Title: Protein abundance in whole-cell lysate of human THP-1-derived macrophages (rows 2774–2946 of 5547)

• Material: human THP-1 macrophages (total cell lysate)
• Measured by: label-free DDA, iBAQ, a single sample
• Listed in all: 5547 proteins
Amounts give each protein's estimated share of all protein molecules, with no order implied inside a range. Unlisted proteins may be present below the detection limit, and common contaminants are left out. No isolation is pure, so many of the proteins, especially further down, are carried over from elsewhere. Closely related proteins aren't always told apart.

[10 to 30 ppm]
{"gene": "AAAS", "accession": "Q9NRG9", "name": "Aladin", "annotated in": "nucleus and nuclear pore complex"}
{"gene": "ACOT13", "accession": "Q9NPJ3", "name": "Acyl-coenzyme A thioesterase 13", "annotated in": "cytoplasm and cytosol"}
{"gene": "ACTR10", "accession": "Q9NZ32", "name": "Actin-related protein 10", "annotated in": "cytoplasm and cytoskeleton"}
{"gene": "ACTR1B", "accession": "P42025", "name": "Beta-centractin", "annotated in": "cytoplasm and cytoskeleton"}
{"gene": "AGPAT1", "accession": "Q99943", "name": "1-acyl-sn-glycerol-3-phosphate acyltransferase alpha", "annotated in": "endoplasmic reticulum"}
{"gene": "AKAP8L", "accession": "Q9ULX6", "name": "A-kinase anchor protein 8-like", "annotated in": "nucleus and pml body"}
{"gene": "APAF1", "accession": "O14727", "name": "Apoptotic protease-activating factor 1", "annotated in": "cytoplasm"}
{"gene": "APOL2", "accession": "Q9BQE5", "name": "Apolipoprotein L2", "annotated in": "cytoplasm"}
{"gene": "APOOL", "accession": "Q6UXV4", "name": "MICOS complex subunit MIC27", "annotated in": "mitochondrion"}
{"gene": "ARFIP1", "accession": "P53367", "name": "Arfaptin-1", "annotated in": "Golgi"}
{"gene": "ARHGAP27", "accession": "E9PNT2", "name": "Rho GTPase-activating protein 27", "annotated in": ""}
{"gene": "ARHGEF7", "accession": "Q14155", "name": "Rho guanine nucleotide exchange factor 7", "annotated in": "cell junction and focal adhesion"}
{"gene": "ARMC8", "accession": "Q8IUR7", "name": "Armadillo repeat-containing protein 8", "annotated in": "nucleus and cytoplasm"}
{"gene": "ATP2B1/ATP2B2", "accession": "P20020", "name": "Plasma membrane calcium-transporting ATPase 1", "annotated in": "cell membrane and basolateral cell membrane"}
{"gene": "B4GALT1", "accession": "P15291", "name": "Beta-1,4-galactosyltransferase 1", "annotated in": "Golgi and cell membrane"}
{"gene": "BABAM1", "accession": "Q9NWV8", "name": "BRISC and BRCA1-A complex member 1", "annotated in": "cytoplasm and nucleus"}
{"gene": "BABAM2", "accession": "Q9NXR7", "name": "BRISC and BRCA1-A complex member 2", "annotated in": "cytoplasm and nucleus"}
{"gene": "BAG3", "accession": "O95817", "name": "BAG family molecular chaperone regulator 3", "annotated in": "nucleus and cytoplasm"}
{"gene": "BST2", "accession": "Q10589", "name": "Bone marrow stromal antigen 2", "annotated in": "Golgi and cell membrane"}
{"gene": "CCDC88A", "accession": "Q3V6T2", "name": "Girdin", "annotated in": "cell membrane and cytoplasm"}
{"gene": "CCNB1", "accession": "P14635", "name": "G2/mitotic-specific cyclin-B1", "annotated in": "cytoplasm and nucleus"}
{"gene": "CDC16", "accession": "Q13042", "name": "Cell division cycle protein 16 homolog", "annotated in": "cytoplasm and cytoskeleton"}
{"gene": "CDC73", "accession": "Q6P1J9", "name": "Parafibromin", "annotated in": "nucleus"}
{"gene": "CHCHD1", "accession": "Q96BP2", "name": "Small ribosomal subunit protein mS37", "annotated in": "mitochondrion and nucleus"}
{"gene": "CIAO2B", "accession": "Q9Y3D0", "name": "Cytosolic iron-sulfur assembly component 2B", "annotated in": "nucleus and cytoplasm"}
{"gene": "COMMD5", "accession": "Q9GZQ3", "name": "COMM domain-containing protein 5", "annotated in": "cytoplasm and nucleus"}
{"gene": "COPS7B", "accession": "Q9H9Q2", "name": "COP9 signalosome complex subunit 7b", "annotated in": "cytoplasm and nucleus"}
{"gene": "COQ5", "accession": "Q5HYK3", "name": "2-methoxy-6-polyprenyl-1,4-benzoquinol methylase, mitochondrial", "annotated in": "mitochondrion"}
{"gene": "CPSF4", "accession": "O95639", "name": "Cleavage and polyadenylation specificity factor subunit 4", "annotated in": "nucleus"}
{"gene": "CRELD2", "accession": "Q6UXH1", "name": "Protein disulfide isomerase CRELD2", "annotated in": "endoplasmic reticulum"}
{"gene": "CROCC", "accession": "Q5TZA2", "name": "Rootletin", "annotated in": "cytoplasm and cytoskeleton"}
{"gene": "CRYL1", "accession": "Q9Y2S2", "name": "Lambda-crystallin homolog", "annotated in": "cytoplasm"}
{"gene": "CSNK1A1", "accession": "P48729", "name": "Casein kinase I isoform alpha", "annotated in": "cytoplasm and cytoskeleton"}
{"gene": "CUL4A", "accession": "Q13619", "name": "Cullin-4A", "annotated in": ""}
{"gene": "CYP51A1", "accession": "Q16850", "name": "Lanosterol 14-alpha demethylase", "annotated in": "endoplasmic reticulum and microsome membrane"}
{"gene": "DCUN1D1", "accession": "Q96GG9", "name": "DCN1-like protein 1", "annotated in": "nucleus and cytoplasm"}
{"gene": "DDX3Y", "accession": "O15523", "name": "ATP-dependent RNA helicase DDX3Y", "annotated in": "cytoplasm and nucleus"}
{"gene": "DDX54", "accession": "Q8TDD1", "name": "ATP-dependent RNA helicase DDX54", "annotated in": "nucleus and nucleolus"}
{"gene": "DEF6", "accession": "Q9H4E7", "name": "Differentially expressed in FDCP 6 homolog", "annotated in": "cytoplasm and cell membrane"}
{"gene": "DIMT1", "accession": "Q9UNQ2", "name": "Dimethyladenosine transferase", "annotated in": "nucleus and nucleoplasm"}
{"gene": "DNAJC13", "accession": "O75165", "name": "DnaJ homolog subfamily C member 13", "annotated in": "early endosome and early endosome membrane"}
{"gene": "DRG2", "accession": "P55039", "name": "Developmentally-regulated GTP-binding protein 2", "annotated in": "nucleus and cytoplasm"}
{"gene": "EMG1", "accession": "Q92979", "name": "Ribosomal RNA small subunit methyltransferase NEP1", "annotated in": "nucleus and nucleolus"}
{"gene": "ENAH", "accession": "Q8N8S7", "name": "Protein enabled homolog", "annotated in": "cytoplasm and cytoskeleton"}
{"gene": "EXOSC8", "accession": "Q96B26", "name": "Exosome complex component RRP43", "annotated in": "cytoplasm and nucleus"}
{"gene": "FAM114A2", "accession": "Q9NRY5", "name": "Protein FAM114A2", "annotated in": ""}
{"gene": "FCF1", "accession": "Q9Y324", "name": "rRNA-processing protein FCF1 homolog", "annotated in": "nucleus and nucleolus"}
{"gene": "FCGR1A/FCGR1BP", "accession": "P12314", "name": "High affinity immunoglobulin gamma Fc receptor I", "annotated in": "cell membrane"}
{"gene": "FGD3", "accession": "Q5JSP0", "name": "FYVE, RhoGEF and PH domain-containing protein 3", "annotated in": "cytoplasm and cytoskeleton"}
{"gene": "FOXK1", "accession": "P85037", "name": "Forkhead box protein K1", "annotated in": "nucleus and cytoplasm"}
{"gene": "G6PC3", "accession": "Q9BUM1", "name": "Glucose-6-phosphatase 3", "annotated in": "endoplasmic reticulum"}
{"gene": "GIPC1", "accession": "O14908", "name": "PDZ domain-containing protein GIPC1", "annotated in": "cytoplasm and membrane"}
{"gene": "GNG10", "accession": "P50151", "name": "Guanine nucleotide-binding protein G(I)/G(S)/G(O) subunit gamma-10", "annotated in": "cell membrane"}
{"gene": "GOLPH3L", "accession": "Q9H4A5", "name": "Golgi phosphoprotein 3-like", "annotated in": "Golgi"}
{"gene": "GRWD1", "accession": "Q9BQ67", "name": "Glutamate-rich WD repeat-containing protein 1", "annotated in": "nucleus and nucleolus"}
{"gene": "GTF2F1", "accession": "P35269", "name": "General transcription factor IIF subunit 1", "annotated in": "nucleus"}
{"gene": "GTSF1", "accession": "Q8WW33", "name": "Gametocyte-specific factor 1", "annotated in": "cytoplasm"}
{"gene": "HBS1L", "accession": "Q9Y450", "name": "HBS1-like protein", "annotated in": "cytoplasm"}
{"gene": "HEPHL1", "accession": "Q6MZM0", "name": "Ferroxidase HEPHL1", "annotated in": "membrane"}
{"gene": "HMGN5", "accession": "P82970", "name": "High mobility group nucleosome-binding domain-containing protein 5", "annotated in": "nucleus"}
{"gene": "HMOX1", "accession": "P09601", "name": "Heme oxygenase 1", "annotated in": "endoplasmic reticulum"}
{"gene": "HOOK3", "accession": "Q86VS8", "name": "Protein Hook homolog 3", "annotated in": "cytoplasm and cytoskeleton"}
{"gene": "HSP90AB4P", "accession": "Q58FF6", "name": "Putative heat shock protein HSP 90-beta 4", "annotated in": "cytoplasm"}
{"gene": "HSPBP1", "accession": "Q9NZL4", "name": "Hsp70-binding protein 1", "annotated in": ""}
{"gene": "IFT27", "accession": "Q9BW83", "name": "Intraflagellar transport protein 27 homolog", "annotated in": "cell projection and cilium"}
{"gene": "IK", "accession": "Q13123", "name": "Protein Red", "annotated in": "nucleus and nucleoplasm"}
{"gene": "IMPDH1", "accession": "P20839", "name": "Inosine-5'-monophosphate dehydrogenase 1", "annotated in": "cytoplasm and nucleus"}
{"gene": "ISOC2", "accession": "Q96AB3", "name": "Isochorismatase domain-containing protein 2", "annotated in": "cytoplasm and nucleus"}
{"gene": "ITPR1", "accession": "Q14643", "name": "Inositol 1,4,5-trisphosphate-gated calcium channel ITPR1", "annotated in": "endoplasmic reticulum and cytoplasmic vesicle"}
{"gene": "KCMF1", "accession": "Q9P0J7", "name": "E3 ubiquitin-protein ligase KCMF1", "annotated in": "cytoplasm and late endosome"}
{"gene": "LACC1", "accession": "Q8IV20", "name": "Purine nucleoside phosphorylase LACC1", "annotated in": "cytoplasm and nucleus"}
{"gene": "LARP4B", "accession": "Q92615", "name": "La-related protein 4B", "annotated in": "cytoplasm and cytosol"}
{"gene": "LZTFL1", "accession": "Q9NQ48", "name": "Leucine zipper transcription factor-like protein 1", "annotated in": "cytoplasm"}
{"gene": "MARK2", "accession": "Q7KZI7", "name": "Serine/threonine-protein kinase MARK2", "annotated in": "cell membrane and cytoplasm"}
{"gene": "MCM7", "accession": "P33993", "name": "DNA replication licensing factor MCM7", "annotated in": "nucleus and chromosome"}
{"gene": "MCU", "accession": "Q8NE86", "name": "Calcium uniporter protein, mitochondrial", "annotated in": "mitochondrion"}
{"gene": "MECP2", "accession": "P51608", "name": "Methyl-CpG-binding protein 2", "annotated in": "nucleus"}
{"gene": "MEF2D", "accession": "Q14814", "name": "Myocyte-specific enhancer factor 2D", "annotated in": "nucleus"}
{"gene": "MFAP1", "accession": "P55081", "name": "Microfibrillar-associated protein 1", "annotated in": "nucleus"}
{"gene": "MFSD10", "accession": "Q14728", "name": "Major facilitator superfamily domain-containing protein 10", "annotated in": "nucleus and cell membrane"}
{"gene": "MGAT2", "accession": "Q10469", "name": "Alpha-1,6-mannosyl-glycoprotein 2-beta-N-acetylglucosaminyltransferase", "annotated in": "Golgi"}
{"gene": "MOB3A", "accession": "Q96BX8", "name": "MOB kinase activator 3A", "annotated in": ""}
{"gene": "MOV10", "accession": "Q9HCE1", "name": "Helicase MOV-10", "annotated in": "cytoplasm and p-body"}
{"gene": "MRC2", "accession": "Q9UBG0", "name": "C-type mannose receptor 2", "annotated in": "membrane"}
{"gene": "MRPL23", "accession": "Q16540", "name": "Large ribosomal subunit protein uL23m", "annotated in": "mitochondrion"}
{"gene": "MRPL42", "accession": "Q9Y6G3", "name": "Large ribosomal subunit protein mL42", "annotated in": "mitochondrion"}
{"gene": "MRPS12", "accession": "O15235", "name": "Small ribosomal subunit protein uS12m", "annotated in": "mitochondrion"}
{"gene": "MRPS14", "accession": "O60783", "name": "Small ribosomal subunit protein uS14m", "annotated in": "mitochondrion"}
{"gene": "MRPS5", "accession": "P82675", "name": "Small ribosomal subunit protein uS5m", "annotated in": "mitochondrion"}
{"gene": "MTG1", "accession": "Q9BT17", "name": "Mitochondrial ribosome-associated GTPase 1", "annotated in": "mitochondrion"}
{"gene": "MYO18A", "accession": "Q92614", "name": "Unconventional myosin-XVIIIa", "annotated in": "Golgi and cytoplasm"}
{"gene": "MYO9B", "accession": "Q13459", "name": "Unconventional myosin-IXb", "annotated in": "cytoplasm and cell cortex"}
{"gene": "MZT2A/MZT2B", "accession": "Q6P582", "name": "Mitotic-spindle organizing protein 2A", "annotated in": "cytoplasm and cytoskeleton"}
{"gene": "NADSYN1", "accession": "Q6IA69", "name": "Glutamine-dependent NAD(+) synthetase", "annotated in": ""}
{"gene": "NCAPG", "accession": "Q9BPX3", "name": "Condensin complex subunit 3", "annotated in": "nucleus and cytoplasm"}
{"gene": "NDUFAF2", "accession": "Q8N183", "name": "NADH dehydrogenase [ubiquinone] 1 alpha subcomplex assembly factor 2", "annotated in": "mitochondrion"}
{"gene": "NDUFB7", "accession": "P17568", "name": "NADH dehydrogenase [ubiquinone] 1 beta subcomplex subunit 7", "annotated in": "mitochondrion"}
{"gene": "NDUFS5", "accession": "O43920", "name": "NADH dehydrogenase [ubiquinone] iron-sulfur protein 5", "annotated in": "mitochondrion"}
{"gene": "NEMF", "accession": "O60524", "name": "Ribosome quality control complex subunit NEMF", "annotated in": "cytoplasm and cytosol"}
{"gene": "NFKB1", "accession": "P19838", "name": "Nuclear factor NF-kappa-B p105 subunit", "annotated in": "cytoplasm and nucleus"}
{"gene": "NFKBIE", "accession": "O00221", "name": "NF-kappa-B inhibitor epsilon", "annotated in": "cytoplasm"}
{"gene": "NOL6", "accession": "Q9H6R4", "name": "Nucleolar protein 6", "annotated in": "nucleus and nucleolus"}
{"gene": "NPTN", "accession": "Q9Y639", "name": "Neuroplastin", "annotated in": "cell membrane and postsynaptic density"}
{"gene": "NUDT19", "accession": "A8MXV4", "name": "Acyl-coenzyme A diphosphatase NUDT19", "annotated in": "peroxisome"}
{"gene": "OAS1", "accession": "P00973", "name": "2'-5'-oligoadenylate synthase 1", "annotated in": "cytoplasm and mitochondrion"}
{"gene": "ORC3", "accession": "Q9UBD5", "name": "Origin recognition complex subunit 3", "annotated in": "nucleus and chromosome"}
{"gene": "OSTM1", "accession": "Q86WC4", "name": "Osteopetrosis-associated transmembrane protein 1", "annotated in": "lysosome"}
{"gene": "PARVA", "accession": "Q9NVD7", "name": "Alpha-parvin", "annotated in": "cell junction and focal adhesion"}
{"gene": "PBXIP1", "accession": "Q96AQ6", "name": "Pre-B-cell leukemia transcription factor-interacting protein 1", "annotated in": "cytoplasm and cytoskeleton"}
{"gene": "PCID2", "accession": "Q5JVF3", "name": "PCI domain-containing protein 2", "annotated in": "cytoplasm and nucleus"}
{"gene": "PDS5A", "accession": "Q29RF7", "name": "Sister chromatid cohesion protein PDS5 homolog A", "annotated in": "nucleus"}
{"gene": "PELO", "accession": "Q9BRX2", "name": "Protein pelota homolog", "annotated in": "cytoplasm"}
{"gene": "PFKFB3", "accession": "Q16875", "name": "6-phosphofructo-2-kinase/fructose-2,6-bisphosphatase 3", "annotated in": ""}
{"gene": "PLBD2", "accession": "Q8NHP8", "name": "Putative phospholipase B-like 2", "annotated in": "lysosome"}
{"gene": "PLCB3", "accession": "Q01970", "name": "1-phosphatidylinositol 4,5-bisphosphate phosphodiesterase beta-3", "annotated in": "cytoplasm and membrane"}
{"gene": "PNPLA6", "accession": "Q8IY17", "name": "Patatin-like phospholipase domain-containing protein 6", "annotated in": "endoplasmic reticulum"}
{"gene": "POLDIP3", "accession": "Q9BY77", "name": "Polymerase delta-interacting protein 3", "annotated in": "nucleus and cytoplasm"}
{"gene": "PPP1R8", "accession": "Q12972", "name": "Nuclear inhibitor of protein phosphatase 1", "annotated in": "nucleus and cytoplasm"}
{"gene": "PPP1R9B", "accession": "Q96SB3", "name": "Neurabin-2", "annotated in": "cytoplasm and cytoskeleton"}
{"gene": "PRKAG2", "accession": "Q9UGJ0", "name": "5'-AMP-activated protein kinase subunit gamma-2", "annotated in": ""}
{"gene": "PRPF3", "accession": "O43395", "name": "U4/U6 small nuclear ribonucleoprotein Prp3", "annotated in": "nucleus"}
{"gene": "PSMG1", "accession": "O95456", "name": "Proteasome assembly chaperone 1", "annotated in": "cytoplasm and endoplasmic reticulum"}
{"gene": "PVR", "accession": "P15151", "name": "Poliovirus receptor", "annotated in": "cell membrane and secreted"}
{"gene": "PWP1", "accession": "Q13610", "name": "Periodic tryptophan protein 1 homolog", "annotated in": "nucleus and nucleolus"}
{"gene": "QTRT1", "accession": "Q9BXR0", "name": "Queuine tRNA-ribosyltransferase catalytic subunit 1", "annotated in": "cytoplasm and mitochondrion"}
{"gene": "RAB24", "accession": "Q969Q5", "name": "Ras-related protein Rab-24", "annotated in": "cytoplasm and cytosol"}
{"gene": "RBM19", "accession": "Q9Y4C8", "name": "Probable RNA-binding protein 19", "annotated in": "nucleus and nucleolus"}
{"gene": "RCSD1", "accession": "Q6JBY9", "name": "CapZ-interacting protein", "annotated in": ""}
{"gene": "RDH10", "accession": "Q8IZV5", "name": "Retinol dehydrogenase 10", "annotated in": "microsome membrane and endoplasmic reticulum"}
{"gene": "RFC4", "accession": "P35249", "name": "Replication factor C subunit 4", "annotated in": "nucleus"}
{"gene": "RNASEH2B", "accession": "Q5TBB1", "name": "Ribonuclease H2 subunit B", "annotated in": "nucleus"}
{"gene": "RNMT", "accession": "O43148", "name": "mRNA cap guanine-N(7) methyltransferase", "annotated in": "nucleus"}
{"gene": "RRP1", "accession": "P56182", "name": "Ribosomal RNA processing protein 1 homolog A", "annotated in": "nucleus and nucleolus"}
{"gene": "SCFD2", "accession": "Q8WU76", "name": "Sec1 family domain-containing protein 2", "annotated in": ""}
{"gene": "SEC16A", "accession": "O15027", "name": "Protein transport protein Sec16A", "annotated in": "endoplasmic reticulum and Golgi"}
{"gene": "SEC24A", "accession": "O95486", "name": "Protein transport protein Sec24A", "annotated in": "cytoplasmic vesicle and copii-coated vesicle membrane"}
{"gene": "SEC24B", "accession": "O95487", "name": "Protein transport protein Sec24B", "annotated in": "cytoplasmic vesicle and copii-coated vesicle membrane"}
{"gene": "SEC24D", "accession": "O94855", "name": "Protein transport protein Sec24D", "annotated in": "cytoplasmic vesicle and copii-coated vesicle membrane"}
{"gene": "SELENOF", "accession": "O60613", "name": "Selenoprotein F", "annotated in": "endoplasmic reticulum"}
{"gene": "SEPHS2", "accession": "Q99611", "name": "Selenide, water dikinase 2", "annotated in": ""}
{"gene": "SGPL1", "accession": "O95470", "name": "Sphingosine-1-phosphate lyase 1", "annotated in": "endoplasmic reticulum"}
{"gene": "SLC30A1", "accession": "Q9Y6M5", "name": "Proton-coupled zinc antiporter SLC30A1", "annotated in": "cell membrane and basolateral cell membrane"}
{"gene": "SLC35E1", "accession": "Q96K37", "name": "Solute carrier family 35 member E1", "annotated in": "membrane"}
{"gene": "SMAP1", "accession": "Q8IYB5", "name": "Stromal membrane-associated protein 1", "annotated in": "cell membrane"}
{"gene": "SPI1", "accession": "P17947", "name": "Transcription factor PU.1", "annotated in": "nucleus"}
{"gene": "SPTLC1", "accession": "O15269", "name": "Serine palmitoyltransferase 1", "annotated in": "endoplasmic reticulum"}
{"gene": "SRGAP2/SRGAP2B/SRGAP2C", "accession": "O75044", "name": "SLIT-ROBO Rho GTPase-activating protein 2", "annotated in": "cell membrane and cell projection"}
{"gene": "SSH3", "accession": "Q8TE77", "name": "Protein phosphatase Slingshot homolog 3", "annotated in": "cytoplasm and cytoskeleton"}
{"gene": "STAM", "accession": "Q92783", "name": "Signal transducing adapter molecule 1", "annotated in": "cytoplasm and early endosome membrane"}
{"gene": "STAMBP", "accession": "O95630", "name": "STAM-binding protein", "annotated in": "nucleus and membrane"}
{"gene": "STBD1", "accession": "O95210", "name": "Starch-binding domain-containing protein 1", "annotated in": "preautophagosomal structure membrane and endoplasmic reticulum"}
{"gene": "STK26", "accession": "Q9P289", "name": "Serine/threonine-protein kinase 26", "annotated in": "cytoplasm and Golgi"}
{"gene": "STK38L", "accession": "Q9Y2H1", "name": "Serine/threonine-protein kinase 38-like", "annotated in": "cytoplasm and cytoskeleton"}
{"gene": "STX5", "accession": "Q13190", "name": "Syntaxin-5", "annotated in": "endoplasmic reticulum and Golgi"}
{"gene": "SZRD1", "accession": "Q7Z422", "name": "SUZ RNA-binding domain-containing", "annotated in": ""}
{"gene": "TAF15", "accession": "Q92804", "name": "TATA-binding protein-associated factor 2N", "annotated in": "nucleus and cytoplasm"}
{"gene": "TBRG4", "accession": "Q969Z0", "name": "FAST kinase domain-containing protein 4", "annotated in": "mitochondrion"}
{"gene": "THOC2", "accession": "Q8NI27", "name": "THO complex subunit 2", "annotated in": "nucleus and cytoplasm"}
{"gene": "THOC3", "accession": "Q96J01", "name": "THO complex subunit 3", "annotated in": "nucleus"}
{"gene": "TMEM11", "accession": "P17152", "name": "Transmembrane protein 11, mitochondrial", "annotated in": "mitochondrion"}
{"gene": "TMEM165", "accession": "Q9HC07", "name": "Putative divalent cation/proton antiporter TMEM165", "annotated in": "Golgi"}
{"gene": "TMX2", "accession": "Q9Y320", "name": "Thioredoxin-related transmembrane protein 2", "annotated in": "endoplasmic reticulum and mitochondrion"}
{"gene": "TOR4A", "accession": "Q9NXH8", "name": "Torsin-4A", "annotated in": "membrane"}
{"gene": "TST", "accession": "Q16762", "name": "Thiosulfate sulfurtransferase", "annotated in": "mitochondrion"}
{"gene": "TUBGCP2", "accession": "Q9BSJ2", "name": "Gamma-tubulin complex component 2", "annotated in": "cytoplasm and cytoskeleton"}
{"gene": "UBQLN2", "accession": "Q9UHD9", "name": "Ubiquilin-2", "annotated in": "cytoplasm and nucleus"}
{"gene": "UBR4", "accession": "Q5T4S7", "name": "E3 ubiquitin-protein ligase UBR4", "annotated in": "cytoplasm and cytoskeleton"}
{"gene": "UBXN7", "accession": "O94888", "name": "UBX domain-containing protein 7", "annotated in": "nucleus"}
{"gene": "USP10", "accession": "Q14694", "name": "Ubiquitin carboxyl-terminal hydrolase 10", "annotated in": "cytoplasm and nucleus"}
{"gene": "USP39", "accession": "Q53GS9", "name": "Ubiquitin carboxyl-terminal hydrolase 39", "annotated in": "nucleus"}
{"gene": "VMP1", "accession": "Q96GC9", "name": "Vacuole membrane protein 1", "annotated in": "endoplasmic reticulum and cell membrane"}
{"gene": "WDR26", "accession": "Q9H7D7", "name": "WD repeat-containing protein 26", "annotated in": "cytoplasm and nucleus"}
{"gene": "ZFP36L1", "accession": "Q07352", "name": "mRNA decay activator protein ZFP36L1", "annotated in": "nucleus and cytoplasm"}